== Homo sapiens Ubiquitin carboxyl-terminal hydrolase MINDY-3 (MINDY3) ==

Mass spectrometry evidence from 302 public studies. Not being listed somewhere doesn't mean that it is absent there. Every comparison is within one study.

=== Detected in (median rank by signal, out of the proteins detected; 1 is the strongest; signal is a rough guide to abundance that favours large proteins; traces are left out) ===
• brain organoids (Homo sapiens with Oropouche virus)	#790 of 5200 (1 study)
• cardiac organoids	#1100 of 6600 (1 study)
• Flp-In 293 cells	#1700 of 7700 (1 study)
• 2-cell embryo	#1600 of 6100 (1 study)
• LM2 cells	#1800 of 7400 (1 study)
• OV81.2 cells	#1800 of 7200 (1 study)
• H460 cells	#1800 of 6500 (1 study)
• cerebral cortex	#1900 of 6100 (2 studies, 380 to 3300)
• iPSC-derived dopaminergic neurons	#2300 of 8800 (1 study)
• OV231 cells	#2100 of 7200 (1 study)
• HEK293 Flp-In cells	#2300 of 8400 (1 study)
• MDA-MB-231-LM2 cells	#1900 of 5600 (1 study)
• lymphoma cell lines	#2600 of 9100 (1 study)
• germinal vesicle oocytes	#2100 of 6000 (1 study)
• SK-BR-3 cells	#2100 of 5600 (1 study)
• blood	#1700 of 3400 (1 study)
• dermal fibroblasts	#2200 of 5800 (5 studies, 1900 to 3500)
• bronchoalveolar lavage fluid	#1200 of 1800 (1 study)
• MRC-5 cells	#2200 of 5900 (1 study)
• prostate cancer organoids	#2500 of 7100 (1 study)
• SK-MEL-2 cells	#2500 of 6600 (1 study)
• MRC-5 cells (Homo sapiens with Simian adenovirus Y25 with Severe acute respiratory syndrome coronavirus 2)	#2400 of 5900 (1 study)
• iPSC-derived neurons	#2700 of 7500 (4 studies, 1800 to 3800)
• umbilical vein endothelial cells	#2600 of 6500 (1 study)
• iPSC-derived midbrain dopaminergic neurons	#2800 of 6800 (2 studies)
• HEK293T cells	#2800 of 7000 (23 studies, middle half 2700 to 3500)
• iPSC-derived cortical neurons	#2300 of 4600 (1 study)
• blood platelets	#2200 of 4100 (1 study)
• melanoma cells	#3000 of 7400 (1 study)
• renal proximal tubular epithelial cells (Homo sapiens with BK polyomavirus)	#3100 of 7500 (1 study)
• iPSC-derived endothelial cells	#2900 of 6700 (1 study)
• skin	#2600 of 5200 (3 studies, 1600 to 3700)
• white matter	#3000 of 6900 (1 study)
• head and neck squamous cell carcinoma tumor	#3500 of 9200 (1 study)
• neurons	#2800 of 5800 (1 study)
• cardiac fibroblasts	#2300 of 3900 (1 study)
• urothelial cells (Homo sapiens with BK polyomavirus)	#3200 of 7500 (1 study)
• urothelial cells	#3200 of 7500 (1 study)
• renal proximal tubular epithelial cells	#3200 of 7500 (1 study)
• brainstem	#2400 of 4000 (1 study)
• sperm	#2700 of 5000 (3 studies, 2200 to 3300)
• mammary epithelial and breast cancer cell lines	#2500 of 4300 (1 study)
• BT-474 cells	#3000 of 6100 (3 studies, 2300 to 6000)
• SK-MEL-28 cells	#4000 of 11000 (1 study)
• cerebral organoids	#3300 of 7200 (4 studies, 3100 to 4000)
• cancer-associated fibroblasts	#3200 of 6700 (2 studies, 2300 to 4000)
• cancer cell lines	#3300 of 6900 (2 studies, 3000 to 3500)
• coronary artery smooth muscle cells	#2400 of 3800 (1 study)
• cultured breast cell line	#3300 of 6900 (1 study)
• skin fibroblasts	#3000 of 5700 (3 studies, 2700 to 5700)
• iPSC-derived astrocytes	#3300 of 6900 (3 studies, 2500 to 4200)
• bone marrow mesenchymal stem cells	#2500 of 4000 (1 study)
• BLM cells	#3500 of 7700 (1 study)
• A375R cells	#3000 of 5600 (1 study)
• PC-3 cells	#3400 of 7200 (4 studies, 1700 to 4900)
• T-REx-293 cells	#3400 of 7100 (2 studies, 3300 to 3600)
• skeletal muscle myotubes	#2400 of 3600 (1 study)
• double-positive cells	#3100 of 5800 (1 study)
• fibroblasts (Homo sapiens with human cytomegalovirus)	#3300 of 6600 (1 study)
• aortic endothelial cells	#3800 of 8600 (1 study)
• NCI-H660 cells	#4000 of 9500 (1 study)
• Merkel cell carcinoma xenograft tumor (Homo sapiens with Mus musculus)	#4300 of 11000 (1 study)
• liver endothelial cells	#3800 of 8400 (1 study)
• LNCaP cells	#3400 of 6600 (3 studies, 2900 to 3800)
• THP-1 macrophages	#2800 of 4400 (2 studies, 2100 to 3500)
• K562 cells	#3500 of 7000 (15 studies, middle half 2800 to 4300)
• HFFF-TERT fibroblasts (Homo sapiens with human cytomegalovirus)	#3200 of 5800 (1 study)
• HEK293 cells	#3600 of 7200 (23 studies, middle half 3100 to 4000)
• testis	#3300 of 5700 (1 study)
• CaOV3 cells	#3100 of 5000 (1 study)
• AsPC-1 cells	#3600 of 6700 (1 study)
• blood outgrowth endothelial cells	#4000 of 8300 (1 study)
• SK-MEL-147 cells	#3900 of 8000 (1 study)
• LGG275 astrocytoma cells	#3200 of 5300 (1 study)
• Ramos cells	#3000 of 4500 (1 study)
• foreskin fibroblasts	#3800 of 7200 (1 study)
• MDA-MB-231 cells	#3900 of 7700 (7 studies, 2000 to 5900)
• AC16 cells	#3600 of 6500 (2 studies, 3600 to 3700)
• QBI-293 cells	#3800 of 7000 (1 study)
• choroid plexus organoids	#3600 of 6300 (1 study)
• brain endothelial cells	#4200 of 8500 (1 study)
• cholangiocytes	#4000 of 7500 (1 study)
• cardiac endothelial cells	#4200 of 8400 (1 study)
• SNU-387 cells	#3600 of 6300 (2 studies, 3100 to 4100)
• mesangial cells	#3800 of 6800 (1 study)
• IMR-90 cells	#4000 of 7500 (1 study)
• SW1463 cells	#4300 of 8600 (1 study)
• dental pulp stem cells	#3000 of 4400 (1 study)
• LPS141 cells	#3800 of 6600 (1 study)
• MEG-01 cells	#3900 of 7300 (2 studies, 3100 to 4800)
• OVCAR-3 cells	#4300 of 8700 (2 studies, 3000 to 5600)
• lung endothelial cells	#4300 of 8500 (1 study)
• NCI-H2030 cells	#3700 of 6200 (1 study)
• bone marrow mesenchymal stromal cells	#3600 of 5800 (1 study)
• 1321N1 cells	#4900 of 11000 (1 study)
• blastocyst	#3600 of 5800 (1 study)
• fibroblasts	#3600 of 5700 (4 studies, 2200 to 4300)
• BJ-5ta cells	#3800 of 6400 (1 study)
• HAP1 cells	#4200 of 7600 (5 studies, 3800 to 5900)
• fibroblasts (Homo sapiens with Murine respirovirus)	#4100 of 7300 (1 study)
• U2OS cells	#4200 of 7500 (6 studies, 3000 to 6300)
• Calu-3 cells (Homo sapiens with Severe acute respiratory syndrome coronavirus 2)	#4200 of 7500 (2 studies)
• substantia nigra	#3500 of 5200 (1 study)
• MIA PaCa-2 cells	#4000 of 6800 (3 studies, 3600 to 5700)
• MelJuSo cells	#4000 of 6700 (1 study)
• colorectal tumor	#4900 of 10000 (1 study)
• A2780 cells	#4200 of 7300 (1 study)
• H1299 cells	#4300 of 7500 (2 studies, 3600 to 5000)
• SUM159PT cells	#4000 of 6400 (2 studies, 2900 to 5000)
• colon cancer cells	#3900 of 6100 (1 study)
• MCF7 cells	#4500 of 8000 (5 studies, 3800 to 5000)
• RKO cells	#4200 of 7100 (4 studies, 3200 to 4900)
• GP2d cells	#3900 of 6200 (1 study)
• HUVEC	#4400 of 7500 (4 studies, 3300 to 6100)
• endothelial colony forming cells	#4600 of 8300 (1 study)
• A375 cells	#4500 of 8000 (4 studies, 2500 to 5200)
• SH-SY5Y cells	#4700 of 8700 (7 studies, 2800 to 5500)
• iPSC-derived macrophages	#4300 of 7200 (2 studies, 3400 to 5200)
• medulloblastoma	#4300 of 7200 (1 study)
• H441 cells	#4500 of 7700 (2 studies, 4100 to 4900)
• HFFF-TERT fibroblasts (Homo sapiens with Human betaherpesvirus 5)	#4300 of 7000 (2 studies, 3900 to 4700)
• synovial fibroblasts	#4000 of 6000 (1 study)
• kidney endothelial cells	#4800 of 8500 (1 study)
• liver metastasis	#4400 of 7000 (1 study)
• breast	#4500 of 7300 (1 study)
• GAMG cells	#4300 of 6600 (1 study)
• HCT116 cells	#4800 of 8300 (7 studies, 3600 to 5400)
• AGS cells	#4200 of 6500 (2 studies, 3600 to 4800)
• BT-549 cells	#4500 of 7500 (1 study)
• HFFF2 cells (Homo sapiens with Human betaherpesvirus 5)	#4300 of 6800 (1 study)
• kidney	#4200 of 6400 (1 study)
• HT-29 cells	#4800 of 8300 (4 studies, 2600 to 5800)
• Jurkat cells	#4700 of 7900 (4 studies, 4300 to 5600)
• articular chondrocytes	#4500 of 7200 (1 study)
• MCF10A cells	#4500 of 7300 (4 studies, 2700 to 5200)
• differentiated neural progenitor cells	#4100 of 5900 (1 study)
• THP-1 cells	#4100 of 6000 (1 study)
• NCI-H292 cells	#4100 of 6000 (1 study)
• induced pluripotent stem cells	#4700 of 7900 (8 studies, middle half 4200 to 5000)
• U-87 MG cells	#4700 of 7900 (2 studies, 4700 to 4800)
• embryoid bodies	#4500 of 7200 (1 study)
• OVCAR-8 cells	#4300 of 6600 (1 study)
• KM12SM cells	#4400 of 6700 (1 study)
• MAST109 cells	#5000 of 8700 (1 study)
• LS180 cells	#5600 of 11000 (1 study)
• BE(2)-C cells	#4600 of 7400 (1 study)
• patient-derived tumoroids	#4400 of 6600 (1 study)
• BT-20 cells	#4900 of 8100 (1 study)
• HFFF-TERT fibroblasts	#4500 of 6900 (2 studies, 3800 to 5200)
• HFFF-TERT fibroblasts (Homo sapiens with Vaccinia virus)	#4500 of 6900 (2 studies, 4000 to 5100)
• HT-1080 cells	#5000 of 8500 (2 studies, 4800 to 5200)
• 293T cells (Homo sapiens with Severe acute respiratory syndrome coronavirus 2)	#4800 of 7600 (1 study)
• NB1 cells	#5000 of 8300 (2 studies, 4500 to 5600)
• induced neurons	#4800 of 7600 (3 studies, 2000 to 5000)
• neural stem cells	#5100 of 8400 (2 studies, 4500 to 5600)
• kidney tubular epithelial cells	#5300 of 9200 (1 study)
• intestinal organoid monolayers (Homo sapiens with microbial community)	#4400 of 6300 (1 study)
• skin organoid epidermis	#4700 of 7100 (1 study)
• iPSC-derived retinal pigment epithelium	#4900 of 7600 (1 study)
• dermal microvascular endothelial cells	#4500 of 6500 (1 study)
• synovial membrane	#4700 of 7000 (1 study)
• NALM-6 cells	#5100 of 8100 (1 study)
• DLD-1 cells	#5300 of 8900 (3 studies, 4600 to 5900)
• prefrontal cortex	#5200 of 8500 (1 study)
• mesenchymal stem cells	#4900 of 7500 (1 study)
• Huh7 cells	#5300 of 9000 (4 studies, 4100 to 6400)
• 293T cells	#4900 of 7600 (1 study)
• A431 cells	#5000 of 7900 (1 study)
• NCI-H1975 cells	#5000 of 7900 (1 study)
• SNU-C5 cells	#5100 of 8000 (1 study)
• A549 cells	#5100 of 8100 (8 studies, middle half 4000 to 5500)
• embryonic stem cells	#5500 of 9300 (2 studies, 4900 to 6100)
• U937 cells	#4900 of 7300 (1 study)
• jejunal enteroids	#4700 of 6700 (1 study)
• SNU-C5 cells (Homo sapiens with Escherichia coli)	#5500 of 9100 (1 study)
• MDA-MB-468 cells	#5200 of 8200 (2 studies, 3000 to 7400)
• iPSC-derived neuronal cells	#5000 of 7600 (1 study)
• HepG2 cells	#5200 of 8200 (3 studies, 4900 to 5800)
• Flp-In T-REx 293 cells	#5300 of 8300 (1 study)
• MEL202 R625G-DEG cells	#5200 of 7900 (1 study)
• HMC3 cells	#5200 of 8200 (1 study)
• PANC-1 cells	#5400 of 8500 (2 studies, 4900 to 5800)
• prostate cancer cells	#5800 of 9600 (1 study)
• ovarian tumor	#5600 of 8900 (1 study)
• Mast97 cells	#5500 of 8700 (1 study)
• RC-K8 cells	#5300 of 7800 (1 study)
• KCNR cells	#5600 of 8700 (1 study)
• JJN-3 cells	#5500 of 8400 (1 study)
• iPSC-derived neural cells	#5400 of 8300 (1 study)
• mammary xenograft tumor (Homo sapiens with Mus musculus)	#5400 of 8100 (1 study)
• iPSC-derived cardiomyocytes	#5700 of 8800 (2 studies, 4500 to 6800)
• PSN1 cells	#5800 of 8900 (1 study)
• LP-1 cells	#5600 of 8100 (1 study)
• trophectoderm-like cells	#6000 of 8600 (1 study)

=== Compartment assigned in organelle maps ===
• cytosol (UniProt gives nucleus)	U2OS cells, NCI-H2009 cells, Flp-In 293 cells, HEK293 cells, SGBS preadipocytes, iNeurons

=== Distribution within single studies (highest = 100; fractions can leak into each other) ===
• prostate cancer cell lines 100, skin cancer cell lines 87, kidney cancer cell lines 82, thyroid cancer cells 68, down to liver cancer cell lines 36
• HCC38 cells 100, BT-20 cells 99, MDA-MB-157 cells 83, HCC1419 cells 78, down to CAL-51 cells 56
• SUM185PE cells 100, MDA-MB-231 cells 24, BT-549 cells 23, HCC1937 cells 22, down to HCC2157 cells 12
• foreskin fibroblasts 100, embryoid bodies 57, embryonic stem cells 55
• foreskin fibroblasts 100, embryoid bodies 88, embryonic stem cells 48
• SK-MEL-3 cells 100, SK-MEL-1 cells 72, G-361 cells 59, RPMI-7951 cells 50, down to SH-4 cells 33
• A3 cells 100, HPB-ALL cells 84, TANOUE cells 84, BE-13 cells 82, down to COG-LL-319h cells 22
• HEK293T cells 100, SK-N-AS cells 71, CAL-33 cells 42, Jurkat cells 28
• SK-MEL-2 cells 100, BLM cells 65, LPS141 cells 65, NCI-H2030 cells 52, down to A431 cells 28
• HEK293 cells 100, LNCaP cells 82, U2OS cells 70, RKO cells 41, down to A549 cells 3

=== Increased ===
• SARS-CoV-2 infection (24 h) vs mock [human Calu-3 cells]: 1.7-fold (n=3)
• FBL knockdown vs scrambled control, 48 h [cultured human cells]: 1.3-fold (n=3)
• FBL knockdown vs scrambled control, 96 h [cultured human cells]: 1.6-fold (n=3)
• 14 days of differentiation (PBS) vs undifferentiated [human neural stem cells differentiated in culture for 14 days vs human neural stem cells in culture]: 1.7-fold (n=3)
• embryoid body differentiation vs undifferentiated stem cells [embryoid bodies differentiated from human HS980 embryonic stem cells vs human HS980 embryonic stem cells]: 1.8-fold (n=3)
• BRG1 knockout after 8 months vs early time point [human HCT116 colorectal cancer cells]: 1.3-fold (n=2)
• chronic heat stress 39 °C for 4 days vs 37 °C, Hsp90α knockout [human HEK293T cells]: 1.7-fold (n=3)
• chronic heat stress 39 °C for 4 days vs 37 °C, Hsp90β knockout [human HEK293T cells]: 1.6-fold (n=3)
• NDUFS2 knockout vs wild type [human HEK293T cells]: 1.7-fold (n=3)
• MG132 vs DMSO in cysteine-free medium [human HEK293T cells]: 2.1-fold (n=4)
• dengue virus 2 infection vs mock, in empty-vector control cells [human Huh7.5 hepatoma cells transduced with lentivirus]: quantified only in control DENV (n=5)
• Ngn2-induced neurons (18 days) vs hiPSCs [human hiPSC-derived Ngn2-induced neurons vs human hiPSCs]: 2.7-fold (n=2)
• day 2 vs day 0 of neuronal differentiation [H9 human embryonic stem cells differentiating into induced neurons by NGN2 induction]: 1.4-fold (n=2)
• day 4 vs day 0 of neuronal differentiation [H9 human embryonic stem cells differentiating into induced neurons by NGN2 induction]: 1.4-fold (n=2)
• day 6 vs day 0 of neuronal differentiation [H9 human embryonic stem cells differentiating into induced neurons by NGN2 induction]: 1.6-fold (n=2)
• day 8 vs day 0 of neuronal differentiation [H9 human embryonic stem cells differentiating into induced neurons by NGN2 induction]: 2.1-fold (n=2); this study has 2 more such comparisons
• iPSC-derived endothelial cells (day 21) vs undifferentiated iPSCs [human iPSC-derived endothelial cells vs human induced pluripotent stem cells]: 2.6-fold (n=3)
• day 7 of neuronal differentiation vs undifferentiated iPSCs [human KOLF2.1J iPSCs differentiated into neurons in culture]: 1.7-fold (n=5)
• day 10 of neuronal differentiation vs undifferentiated iPSCs [human KOLF2.1J iPSCs differentiated into neurons in culture]: 2.1-fold (n=5)
• day 14 of neuronal differentiation vs undifferentiated iPSCs [human KOLF2.1J iPSCs differentiated into neurons in culture]: 2.2-fold (n=5)
• day 21 of neuronal differentiation vs undifferentiated iPSCs [human KOLF2.1J iPSCs differentiated into neurons in culture]: 2.3-fold (n=5)
• day 28 of neuronal differentiation vs undifferentiated iPSCs [human KOLF2.1J iPSCs differentiated into neurons in culture]: 2.8-fold (n=5)
• day 4 of differentiation vs day 0 iPSCs [human Ff-I01 iPSCs differentiated into hepatocyte-like cells in 2D culture]: 1.9-fold (n=2)
• apical-out suspension culture vs Matrigel culture, both in differentiation medium for 6 days [human jejunal enteroids derived from adult stem cells]: 2.2-fold (n=4)
• LNCaP prostate cancer cells vs benign RWPE-1 cells, both in MEM [human LNCaP prostate cancer cells vs human RWPE-1 benign prostate epithelial cells]: 1.8-fold (n=3)
• MDA-MB-231 triple-negative breast cancer cells vs non-tumorigenic MCF-10A cells [human MDA-MB-231 breast cancer cells vs human MCF-10A breast epithelial cells]: 1.9-fold (n=9)
• PC3 prostate cancer cells vs benign RWPE-1 cells, both in MEM [human PC3 prostate cancer cells vs human RWPE-1 benign prostate epithelial cells]: 2.8-fold (n=3)
• 10 µM TBBPA vs DMSO (8 days) [in vitro differentiated human SGBS adipocytes]: 1.7-fold (n=4)
• 10 µM TCBPA vs DMSO (8 days) [in vitro differentiated human SGBS adipocytes]: 1.6-fold (n=4)
• differentiation for 10 days vs undifferentiated, wild type [human SH-SY5Y neuroblastoma cells]: 1.7-fold (n=3)

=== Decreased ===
• bone marrow (immature) reticulocytes vs circulating reticulocytes [human bone marrow reticulocytes vs human circulating reticulocytes isolated from peripheral blood]: quantified only in circulating reticulocytes (n=4)
• indisulam (24 h) vs DMSO [human HCT116 cells]: 2.8-fold (n=6)
• cPDS vs untreated [human HEK293T cells]: 1.8-fold (n=5)
• narciclasine (24 h) vs DMSO [human HMC3 microglial cells]: 1.8-fold (n=3)
• Torin2 (24 h) vs DMSO [human HMC3 microglial cells]: 3.2-fold (n=3)
• FAM134A/B/C, TEX264 and CCPG1 quintuple knockout vs wild type [day-12 induced neurons derived from human H9 embryonic stem cells]: 1.4-fold (n=3)
• CCPG1 loss added to FAM134A/B/C and TEX264 quadruple knockout (quintuple vs quadruple knockout) [day-12 induced neurons derived from human H9 embryonic stem cells]: 1.4-fold (n=3)
• iPSC 201B7 vs parental dermal fibroblasts [human induced pluripotent stem cells 201B7 vs human dermal fibroblasts HDF1388 in culture]: 3.6-fold (n=3)
• day 17 of differentiation vs day 0 iPSCs [human Ff-I01 iPSCs differentiated into hepatocyte-like cells in 2D culture]: 2.1-fold (n=2)
• chronic BRAF-inhibitor resistant vs parental, both DMSO-treated [human K029A melanoma cells]: 1.5-fold (n=3)
• differentiation day 2 (48 h) vs proliferating myoblasts (day -1) [immortalized human KM155C25 skeletal muscle satellite cells]: 1.3-fold (n=3)
• differentiation day 3 (72 h) vs proliferating myoblasts (day -1) [immortalized human KM155C25 skeletal muscle satellite cells]: 1.3-fold (n=3)
• differentiation day 4 (96 h) vs proliferating myoblasts (day -1) [immortalized human KM155C25 skeletal muscle satellite cells]: 1.3-fold (n=3)
• CDS2 knockout vs control sgRNA [human SK-MEL-2 melanoma cells]: 1.6-fold (n=4)

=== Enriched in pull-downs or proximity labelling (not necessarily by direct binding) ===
• HA-Ub-VME probe pull-down vs no-probe control [anti-HA pull-downs of lysate from human BT549 breast cancer cells]: quantified only in HA-Ub-VME probe (n=2)
• BirA-TRIM2 wild type vs BirA alone, both with proteasome inhibitor [streptavidin pull-downs of biotinylated AviTag-ubiquitin from human HEK293T cells co-expressing HA-BirA fusions]: 2.6-fold (n=4)
• BirA-TRIM2 wild type vs BirA alone, no proteasome inhibitor [streptavidin pull-downs of biotinylated AviTag-ubiquitin from human HEK293T cells co-expressing HA-BirA fusions]: 3.1-fold (n=2)

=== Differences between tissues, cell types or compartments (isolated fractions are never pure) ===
• cancer-associated fibroblasts vs cancer cell lines [Homo sapiens]: 2.1-fold higher (n=3)
• fibroblasts vs iPSCs [Homo sapiens]: 1.6-fold higher (n=3)
• foreskin fibroblasts vs H9 embryonic stem cells [Homo sapiens]: 1.8-fold higher (n=3)
• foreskin fibroblasts vs HS980 embryonic stem cells [Homo sapiens]: 2.1-fold higher (n=3)
• nuclear fraction vs cytoplasmic fraction [Homo sapiens HEK293F cells]: quantified only in cytoplasm input (n=4)
• HLE cells vs PH5CH hepatocytes [Homo sapiens]: 2-fold higher (n=3)
• neurites vs somata, wild-type ZNF804A [Homo sapiens iPSC-derived cortical neurons]: 1.9-fold higher (n=5)
• hSYN1::dTomato+ neurons vs SOX2::EGFP+ progenitors at day 40 [Homo sapiens]: 1.9-fold higher (n=3)
• hSYN1::dTomato+ neurons vs SOX2::EGFP+ progenitors at day 60 [Homo sapiens]: 1.4-fold higher (n=3)
• RKO cells vs iPSCs [Homo sapiens]: 1.4-fold higher (n=3)

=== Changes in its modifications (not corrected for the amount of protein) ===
• K71 ubiquitylation (GlyGly on lysine) (Q9H8M7): atrial fibrillation vs sinus rhythm [left atrial appendage tissue of patients undergoing cardiac valve surgery]: 1.6-fold higher (n=3)